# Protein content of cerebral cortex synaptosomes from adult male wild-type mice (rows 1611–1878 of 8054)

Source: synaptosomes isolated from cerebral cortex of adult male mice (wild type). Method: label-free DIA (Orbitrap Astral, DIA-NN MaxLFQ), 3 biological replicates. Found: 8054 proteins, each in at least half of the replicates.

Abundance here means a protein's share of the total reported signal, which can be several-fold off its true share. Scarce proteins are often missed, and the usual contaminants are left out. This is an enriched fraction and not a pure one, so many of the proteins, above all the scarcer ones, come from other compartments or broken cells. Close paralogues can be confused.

| Rank | Gene | Share (ppm) | Usual location |
| --- | --- | --- | --- |
| 1611 | Spg7 | 67 | mitochondrion |
| 1612 | Stxbp3 | 67 | cytoplasm and cytosol |
| 1613 | Bcas3 | 67 | nucleus and cytoplasm |
| 1614 | Oplah | 67 | cytoplasm and cytosol |
| 1615 | Tfam | 67 | mitochondrion and nucleus |
| 1616 | 2410002F23Rik | 67 |  |
| 1617 | Hip1r | 67 | cytoplasm and perinuclear region |
| 1618 | Psmd9 | 67 |  |
| 1619 | Tnfrsf21 | 67 | cell membrane |
| 1620 | Sh3gl1 | 67 | cytoplasm and early endosome membrane |
| 1621 | Bcap31 | 67 | endoplasmic reticulum |
| 1622 | Bcs1l | 67 | mitochondrion |
| 1623 | Dmd | 67 | cell membrane and sarcolemma |
| 1624 | Sdhd | 67 | mitochondrion |
| 1625 | Rps12 | 67 | nucleus and nucleolus |
| 1626 | Praf2 | 66 | endosome membrane |
| 1627 | Atp2c1 | 66 | Golgi |
| 1628 | Grid2 | 66 | postsynaptic cell membrane |
| 1629 | Cacybp | 66 | nucleus and cytoplasm |
| 1630 | Arl3 | 66 | Golgi and cytoplasm |
| 1631 | Eif4e | 66 | cytoplasm and p-body |
| 1632 | Asl | 66 |  |
| 1633 | Shmt2 | 66 | mitochondrion and cytoplasm |
| 1634 | Fkbp8 | 66 | mitochondrion |
| 1635 | Kalrn | 66 | cytoplasm and cytoskeleton |
| 1636 | Actr10 | 66 | cytoplasm and cytoskeleton |
| 1637 | Cyth3 | 66 | cytoplasm and cytosol |
| 1638 | Pa2g4 | 66 | cytoplasm and nucleus |
| 1639 | Dip2c | 66 |  |
| 1640 | Lamp5 | 66 | cytoplasmic vesicle membrane and cell membrane |
| 1641 | Arhgef2 | 66 | cytoplasm and cytoskeleton |
| 1642 | Cyria | 65 | membrane |
| 1643 | Sv2c | 65 | cytoplasmic vesicle and secretory vesicle |
| 1644 | Lars1 | 65 | cytoplasm |
| 1645 | Rptor | 65 | cytoplasm and lysosome |
| 1646 | Mical3 | 65 | cytoplasm and cell cortex |
| 1647 | Ndufaf4 | 65 | mitochondrion and membrane |
| 1648 | Ptges2 | 65 | Golgi and nucleus |
| 1649 | Gspt2 | 65 | cytoplasm |
| 1650 | Slc25a46 | 65 | mitochondrion |
| 1651 | C1qb | 65 | secreted and cell surface |
| 1652 | Dctn3 | 65 | cytoplasm and cytoskeleton |
| 1653 | Erlin2 | 65 | endoplasmic reticulum |
| 1654 | Tjp2 | 65 | cell junction and adherens junction |
| 1655 | Echdc1 | 65 | cytoplasm and cytosol |
| 1656 | Hnrnpr | 65 |  |
| 1657 | Prrt1 | 65 | cell membrane and synapse |
| 1658 | Emc1 | 65 | endoplasmic reticulum |
| 1659 | Psmd11 | 65 |  |
| 1660 | Frrs1l | 65 | cell membrane and synapse |
| 1661 | Tmem256 | 65 | membrane |
| 1662 | Rps29 | 64 | cytoplasm and cytosol |
| 1663 | Kcnd2 | 64 | cell membrane and cell projection |
| 1664 | Mtx3 | 64 |  |
| 1665 | Ergic1 | 64 | endoplasmic reticulum and Golgi |
| 1666 | Strn3 | 64 | cytoplasm and membrane |
| 1667 | Tiam2 | 64 | cytoplasm and cell projection |
| 1668 | Txnrd1 | 64 | cytoplasm |
| 1669 | Ncstn | 64 | membrane and cytoplasmic vesicle membrane |
| 1670 | Mat2b | 64 |  |
| 1671 | Srgap3 | 64 |  |
| 1672 | Prpsap2 | 64 |  |
| 1673 | Ubqln2 | 64 | cytoplasm and nucleus |
| 1674 | Nudt2 | 64 |  |
| 1675 | Mtor | 64 | lysosome and endoplasmic reticulum |
| 1676 | Bcl2l13 | 64 | mitochondrion |
| 1677 | Arfip2 | 64 | Golgi |
| 1678 | Ctnnd1 | 64 | cell junction and adherens junction |
| 1679 | Relch | 64 | recycling endosome and Golgi |
| 1680 | Csnk2a2 | 63 | nucleus and cytoplasm |
| 1681 | Dip2b | 63 | cell projection and dendrite |
| 1682 | Fn3krp | 63 |  |
| 1683 | Eps15l1 | 63 | cell membrane and nucleus |
| 1684 | Kif1a | 63 | cytoplasm and cytoskeleton |
| 1685 | Acsl1 | 63 | mitochondrion and peroxisome |
| 1686 | Slc7a14 | 63 | lysosome |
| 1687 | Cd82 | 63 | cell membrane and cytoplasmic vesicle |
| 1688 | Timm9 | 63 | mitochondrion |
| 1689 | Phactr3 | 63 | nucleus |
| 1690 | Stx16 | 63 | Golgi |
| 1691 | Anxa11 | 63 | cytoplasm and melanosome |
| 1692 | Anapc1 | 63 |  |
| 1693 | Gprc5b | 63 | cell membrane and cytoplasmic vesicle membrane |
| 1694 | Clint1 | 63 | cytoplasm and perinuclear region |
| 1695 | Arf4 | 63 | Golgi and membrane |
| 1696 | Ube2o | 63 | cytoplasm and nucleus |
| 1697 | Mtmr7 | 63 | cytoplasm and endomembrane system |
| 1698 | Psmd14 | 62 |  |
| 1699 | Nfs1 | 62 | mitochondrion |
| 1700 | Rap1gap2 | 62 | cytoplasm |
| 1701 | Myl9 | 62 | cytoplasm and cytoskeleton |
| 1702 | Agpat3 | 62 | endoplasmic reticulum and nucleus |
| 1703 | Dhrs1 | 62 | endoplasmic reticulum |
| 1704 | Grin2a | 62 | cell projection and dendritic spine |
| 1705 | Apoa1 | 62 | secreted |
| 1706 | Rnf141 | 62 | membrane |
| 1707 | Rnpep | 62 | secreted |
| 1708 | Lrpap1 | 62 | rough endoplasmic reticulum lumen and endoplasmic reticulum |
| 1709 | Vars2 | 62 | mitochondrion |
| 1710 | Slc12a2 | 62 | basolateral cell membrane |
| 1711 | Acadm | 62 | mitochondrion |
| 1712 | Scn1b | 62 | cell membrane and perikaryon |
| 1713 | Grk2 | 62 | cytoplasm and cell membrane |
| 1714 | Mccc1 | 62 | mitochondrion |
| 1715 | Cul3 | 62 | nucleus and Golgi |
| 1716 | Rnf14 | 61 | cytoplasm and nucleus |
| 1717 | Ermn | 61 | cytoplasm and cytoskeleton |
| 1718 | Tanc2 | 61 | cell projection and dendritic spine |
| 1719 | Eipr1 | 61 | Golgi |
| 1720 | Trim3 | 61 | cytoplasm and early endosome |
| 1721 | Nif3l1 | 61 | cytoplasm and nucleus |
| 1722 | Vbp1 | 61 | cytoplasm and nucleus |
| 1723 | Gsto1 | 61 | cytoplasm and cytosol |
| 1724 | Inf2 | 61 | cytoplasm and perinuclear region |
| 1725 | Gnai3 | 61 | cytoplasm and cell membrane |
| 1726 | Myo1d | 61 | cytoplasm and perikaryon |
| 1727 | Fahd1 | 60 | mitochondrion and cytoplasm |
| 1728 | Cyfip1 | 60 | cytoplasm and perinuclear region |
| 1729 | Stt3b | 60 | endoplasmic reticulum |
| 1730 | Dgkb | 60 | postsynaptic cell membrane and cell membrane |
| 1731 | Lynx1 | 60 | cell membrane and cell projection |
| 1732 | Fmnl1 | 60 | cytoplasm and cell membrane |
| 1733 | Timm29 | 60 | mitochondrion |
| 1734 | Armh3 | 60 | Golgi and cytoplasm |
| 1735 | Clptm1l | 60 | endoplasmic reticulum |
| 1736 | Dock9 | 60 | endomembrane system |
| 1737 | Pag1 | 60 | cell membrane |
| 1738 | Hspa1b | 60 | cytoplasm and cytoskeleton |
| 1739 | Fyn | 60 | cytoplasm and nucleus |
| 1740 | Rab3gap2 | 60 | cytoplasm and endoplasmic reticulum |
| 1741 | Wasf3 | 60 | cytoplasm and cytoskeleton |
| 1742 | Etl4 | 60 |  |
| 1743 | Dync1i2 | 60 | cytoplasm and cytoskeleton |
| 1744 | Ptpn9 | 60 | cytoplasm |
| 1745 | Trnt1 | 60 | mitochondrion and cytoplasm |
| 1746 | Ndfip2 | 60 | endosome membrane and Golgi |
| 1747 | Hck | 60 | cytoplasmic vesicle and secretory vesicle |
| 1748 | Ddx3x | 60 | cell membrane and nucleus |
| 1749 | Txndc5 | 59 | endoplasmic reticulum |
| 1750 | Kif21a | 59 | cytoplasm and cytoskeleton |
| 1751 | Macrod1 | 59 | nucleus |
| 1752 | Copg2 | 59 | cytoplasm and cytosol |
| 1753 | Lypla1 | 59 | cytoplasm and cell membrane |
| 1754 | Uchl3 | 59 | cytoplasm |
| 1755 | Wdr47 | 59 | cytoplasm and cytoskeleton |
| 1756 | Camk1 | 59 | cytoplasm and nucleus |
| 1757 | Vps13d | 59 |  |
| 1758 | Pls3 | 59 | cytoplasm |
| 1759 | Rdx | 59 | cell membrane and cytoplasm |
| 1760 | Smpd3 | 59 | Golgi and cell membrane |
| 1761 | Ckap4 | 59 | endoplasmic reticulum and cell membrane |
| 1762 | Rpl39 | 59 | cytoplasm |
| 1763 | Mecr | 59 | mitochondrion |
| 1764 | Fkbp3 | 59 | nucleus |
| 1765 | Pycr2 | 59 | cytoplasm and mitochondrion |
| 1766 | Suclg2 | 59 | mitochondrion |
| 1767 | Oxsr1 | 59 | cytoplasm |
| 1768 | Apc | 59 | cell junction and adherens junction |
| 1769 | Dbt | 59 | mitochondrion |
| 1770 | Abcb7 | 59 | mitochondrion |
| 1771 | Ablim1 | 59 | cytoplasm and cytoskeleton |
| 1772 | Hnrnpf | 59 | nucleus and nucleoplasm |
| 1773 | Exoc1 | 58 | midbody and midbody ring |
| 1774 | Eif3m | 58 | cytoplasm |
| 1775 | Psmd3 | 58 |  |
| 1776 | Pcyt2 | 58 |  |
| 1777 | Bnip1 | 58 | endoplasmic reticulum and mitochondrion |
| 1778 | Ttyh3 | 58 | cell membrane |
| 1779 | Gsn | 58 | cytoplasm and cytoskeleton |
| 1780 | Shisa7 | 58 | postsynaptic density membrane |
| 1781 | Myo1b | 58 |  |
| 1782 | Nckipsd | 58 | nucleus |
| 1783 | Nutf2 | 58 | cytoplasm and cytosol |
| 1784 | Rpl9 | 58 | cytoplasm |
| 1785 | Agl | 58 |  |
| 1786 | Dock3 | 58 | cytoplasm |
| 1787 | Snx2 | 58 | early endosome membrane and cell projection |
| 1788 | Cops8 | 58 | cytoplasm and nucleus |
| 1789 | Dhx9 | 58 | nucleus and nucleoplasm |
| 1790 | Exoc3 | 58 | cytoplasm and perinuclear region |
| 1791 | Appl1 | 58 | early endosome membrane and nucleus |
| 1792 | Agap1 | 57 | cytoplasm |
| 1793 | Blvrb | 57 | cytoplasm |
| 1794 | Serpinb6 | 57 | cytoplasm |
| 1795 | Arfgef2 | 57 | cytoplasm and membrane |
| 1796 | Hnrnpa1 | 57 | nucleus and cytoplasm |
| 1797 | Plppr4 | 57 | postsynaptic density membrane |
| 1798 | Prxl2b | 57 | cytoplasm and cytosol |
| 1799 | Txnrd2 | 57 | mitochondrion |
| 1800 | Pde10a | 57 | cytoplasm and cytosol |
| 1801 | Fxyd1 | 57 | cell membrane and sarcolemma |
| 1802 | Brsk1 | 57 | cytoplasm and nucleus |
| 1803 | Rdh14 | 57 |  |
| 1804 | Psmc3 | 57 | cytoplasm and nucleus |
| 1805 | Vps33a | 57 | cytoplasmic vesicle and late endosome membrane |
| 1806 | Sec24b | 57 |  |
| 1807 | Kars1 | 57 | cytoplasm and cytosol |
| 1808 | Pgls | 57 | cytoplasm |
| 1809 | Hdlbp | 57 | cytoplasm and nucleus |
| 1810 | Eif2s3x | 57 | cytoplasm and cytosol |
| 1811 | Ptpra | 57 | cell membrane and cell junction |
| 1812 | Tm9sf3 | 57 | membrane |
| 1813 | Tppp3 | 57 | cytoplasm and cytoskeleton |
| 1814 | Aldh1a1 | 57 | cytoplasm and cytosol |
| 1815 | Xpo1 | 57 | cytoplasm and nucleus |
| 1816 | Adcyap1r1 | 57 | cell membrane |
| 1817 | Plxna2 | 56 | cell membrane |
| 1818 | Psmd4 | 56 |  |
| 1819 | S1pr1 | 56 | cell membrane and endosome |
| 1820 | Gatb | 56 | mitochondrion |
| 1821 | Pnp | 56 | cytoplasm |
| 1822 | Copg1 | 56 | cytoplasm and cytosol |
| 1823 | Ccdc177 | 56 |  |
| 1824 | Lamp1 | 56 | lysosome and endosome membrane |
| 1825 | Trappc6b | 56 | Golgi and endoplasmic reticulum |
| 1826 | Nectin1 | 56 | cell membrane and cell junction |
| 1827 | Kif5b | 56 | cytoplasm and cytoskeleton |
| 1828 | Dclk2 | 56 | cytoplasm and cytoskeleton |
| 1829 | Aldh18a1 | 56 | mitochondrion |
| 1830 | Clip2 | 56 | cytoplasm and cytoskeleton |
| 1831 | Tars1 | 56 | cytoplasm |
| 1832 | Capn1 | 56 | cytoplasm and cell membrane |
| 1833 | Arhgap44 | 56 | cell projection and dendritic spine |
| 1834 | Cdip1 | 56 | late endosome membrane and lysosome |
| 1835 | Slc8a3 | 56 | cell membrane and perikaryon |
| 1836 | Mthfd1 | 56 | cytoplasm |
| 1837 | Chmp6 | 56 | endomembrane system and endosome membrane |
| 1838 | Pcdhgc5 | 56 |  |
| 1839 | Hmgcl | 56 | mitochondrion and peroxisome |
| 1840 | Xpnpep1 | 55 | cytoplasm and cytosol |
| 1841 | Sumo2 | 55 | nucleus and pml body |
| 1842 | Arsa | 55 | endoplasmic reticulum and lysosome |
| 1843 | Clu | 55 | secreted and nucleus |
| 1844 | Rgs17 | 55 | membrane and synapse |
| 1845 | Capza1 | 55 | cytoplasm and cytoskeleton |
| 1846 | Ajm1 | 55 | apical cell membrane and cell projection |
| 1847 | Atl2 | 55 | endoplasmic reticulum |
| 1848 | Comtd1 | 55 | membrane |
| 1849 | Alad | 55 | cytoplasm and cytosol |
| 1850 | Msn | 55 | cell membrane and cytoplasm |
| 1851 | Ca4 | 55 | cell membrane |
| 1852 | Aldoart2 | 55 |  |
| 1853 | Lars2 | 55 | mitochondrion |
| 1854 | Dlgap4 | 55 | membrane |
| 1855 | Dnaja3 | 55 | mitochondrion and cytoplasm |
| 1856 | Ndufaf1 | 55 | mitochondrion |
| 1857 | C2cd4c | 55 |  |
| 1858 | Tbk1 | 55 | cytoplasm |
| 1859 | Rab15 | 55 | cell membrane |
| 1860 | Ppp2r5a | 55 | cytoplasm and nucleus |
| 1861 | Arhgef7 | 54 | cell junction and focal adhesion |
| 1862 | Nf1 | 54 | nucleus and nucleolus |
| 1863 | Rap1gap | 54 | Golgi |
| 1864 | Acot11 | 54 | mitochondrion and cytoplasm |
| 1865 | Wdr13 | 54 | nucleus |
| 1866 | Sec24c | 54 |  |
| 1867 | Cdc42bpa | 54 | cytoplasm and cell projection |
| 1868 | Rab8a | 54 | cell membrane and Golgi |
| 1869 | Osbpl8 | 54 | endoplasmic reticulum and nucleus |
| 1870 | Tpd52l2 | 54 |  |
| 1871 | Tagln | 54 | cytoplasm |
| 1872 | Tbcb | 54 | cytoplasm and cytoskeleton |
| 1873 | Gng4 | 54 | cell membrane |
| 1874 | Ppm1f | 54 |  |
| 1875 | Slc44a2 | 54 | cell membrane and mitochondrion |
| 1876 | Exoc8 | 54 | cytoplasm and perinuclear region |
| 1877 | Xpo7 | 54 | cytoplasm and nucleus |
| 1878 | Lipe | 54 | cell membrane and membrane |